# PAPLN (Papilin) in Homo sapiens [O95428]

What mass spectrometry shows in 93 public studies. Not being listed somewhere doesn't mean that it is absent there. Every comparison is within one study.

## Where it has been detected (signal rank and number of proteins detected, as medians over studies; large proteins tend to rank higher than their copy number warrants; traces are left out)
  lens capsule  rank 22 of 680 (2 studies, 17 to 26)
  inner limiting membrane  rank 95 of 670 (1 study)
  iris  rank 390 of 2800 (1 study)
  epiretinal membrane  rank 280 of 1200 (1 study)
  anterior lens capsule  rank 740 of 5500 (1 study)
  soleus muscle  rank 780 of 5800 (1 study)
  aqueous humor  rank 340 of 740 (6 studies, 250 to 660)
  blood plasma  rank 340 of 740 (2 studies, 220 to 460)
  vitreous humor  rank 320 of 590 (2 studies, 230 to 410)
  amniotic fluid  rank 560 of 1700 (2 studies, 560 to 570)
  cerebrospinal fluid  rank 450 of 1100 (13 studies, middle half 370 to 620)
  kidney tubulointerstitium  rank 1200 of 6800 (1 study)
  sural nerve  rank 500 of 920 (1 study)
  Flp-In T-REx 293 cells  rank 1500 of 8300 (1 study)
  glomerulus  rank 770 of 1800 (4 studies, 330 to 1700)
  nasal mucosa  rank 1100 of 4000 (1 study)
  kidney  rank 1100 of 3900 (5 studies, 380 to 1900)
  glomeruli  rank 1200 of 3800 (2 studies, 510 to 1800)
  skin dermal-epidermal junction  rank 630 of 920 (1 study)
  NCI-H660 cells  rank 2400 of 9500 (1 study)
  kidney tubules  rank 1800 of 5000 (1 study)
  intestine  rank 1300 of 2600 (1 study)
  breast  rank 1200 of 1900 (1 study)
  kidney cortex  rank 1800 of 4600 (2 studies, 1600 to 2000)
  thyroid  rank 1200 of 1900 (1 study)
  left ventricle myocardium  rank 1500 of 2800 (1 study)
  epidermis  rank 1600 of 2600 (1 study)
  tonsil  rank 2300 of 5000 (1 study)
  urine  rank 1600 of 2400 (2 studies, 1400 to 1800)
  craniopharyngioma  rank 2000 of 3600 (1 study)
  synovial membrane  rank 2900 of 7000 (1 study)
  thyroid gland  rank 2500 of 4000 (1 study)
  skin  rank 2700 of 4300 (2 studies, 2300 to 3200)
  esophagus  rank 3200 of 6000 (1 study)
  heart left ventricle  rank 3200 of 5500 (1 study)
  carotid atherosclerotic plaque  rank 2900 of 4400 (1 study)
  lung tumor  rank 3600 of 6800 (2 studies, 2900 to 4300)
  proximal tubular epithelial cells  rank 3500 of 6400 (1 study)
  subcutaneous adipose tissue  rank 3200 of 4800 (2 studies, 2700 to 3800)
  skeletal muscle  rank 3400 of 5100 (1 study)
  pancreatic neuroendocrine neoplasm  rank 4100 of 7000 (1 study)
  thoracic aorta  rank 4100 of 6800 (1 study)
  tumor  rank 4100 of 6200 (1 study)
  prefrontal cortex  rank 5100 of 8500 (1 study)
  pericytes (Homo sapiens with Severe acute respiratory syndrome coronavirus 2)  rank 4500 of 6500 (1 study)
  MDA-MB-231 cells  rank 5400 of 9400 (1 study)
  head and neck squamous cell carcinoma tumor  rank 6100 of 9200 (1 study)
  colorectal tumor  rank 6900 of 10000 (1 study)

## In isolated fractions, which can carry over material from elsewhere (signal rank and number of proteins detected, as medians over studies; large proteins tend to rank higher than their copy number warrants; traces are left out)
  cerebral cortex, microvessels  rank 330 of 6100 (1 study)
  iPSC-derived astrocytes, culture medium  rank 460 of 3100 (1 study)
  blood plasma, depleted of abundant proteins  rank 440 of 2600 (2 studies, 330 to 550)
  cerebrospinal fluid, bead-enriched fraction  rank 380 of 1500 (1 study)
  cerebrospinal fluid, extracellular vesicles  rank 380 of 1300 (1 study)

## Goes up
  SARS-CoV-2 infection vs mock, in primary human brain astrocytes cultured from healthy cortical tissue: 1.5× (n=3)
  HIV-1 and SARS-CoV-2 co-infection vs mock, in primary human brain astrocytes cultured from healthy cortical tissue: 1.9× (n=3)
  0.1% blood spike-in vs no blood, in cerebrospinal fluid from human donors: 1.6× (n=4)

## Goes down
  adrenocortical tumour vs normal adrenal tissue, in adrenal gland tissue from children: 3.5× (n=32)
  about 31-33 weeks vs about 20 weeks of gestation, in albumin-depleted amniotic fluid from pregnant women: 1.4× (n=7)
  triple-negative breast tumor vs matched adjacent non-tumor tissue, in surgically resected breast tissue from patients with triple-negative breast cancer: 6.6× (n=9)
  development group (neonates and infants) vs children and adults, in brain microvessels isolated from post-mortem human cortex: 8.4× (n=10)
  subarachnoid hemorrhage vs control, in cerebrospinal fluid from human patients: 1.4× (n=4)
  gefitinib-resistant HCC827/GR vs parental HCC827, in human HCC827 lung adenocarcinoma cells: 38× (n=3)
  TGF-β1 (72 h) vs untreated, in culture medium of human kidney PDGFRβ+ mesenchymal cells: 1.5× (n=3)
  lung tumor vs normal tumor-adjacent tissue, in lung tissue of non-small cell lung cancer patients: 2.3× (n=25)
  7 days after wounding vs 1 day after wounding, in full-thickness skin biopsies from leg wounds of healthy older adults: 2× (n=14)
  fibroid vs myometrium, in uterine fibroid tissue from women undergoing surgery vs uterine myometrium tissue from women undergoing surgery for uterine fibroids: 1.5× (n=39)

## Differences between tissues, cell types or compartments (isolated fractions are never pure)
  isolated cerebral vessels vs bulk cortical tissue, in cortical brain tissue of healthy adult humans: 11× higher (n=4)